**XPO1 (Importin N-terminal domain-containing protein), Felis catus [A0ABI7VS72]**

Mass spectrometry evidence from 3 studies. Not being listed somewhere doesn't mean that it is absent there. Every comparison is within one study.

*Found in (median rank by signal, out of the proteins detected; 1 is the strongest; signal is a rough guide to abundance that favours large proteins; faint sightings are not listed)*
• blood serum: #730 of 1600 (1 study)
• renal cortex: #990 of 2600 (1 study)
• renal medulla: #1000 of 2400 (1 study)
• oocytes: #1400 of 3200 (1 study)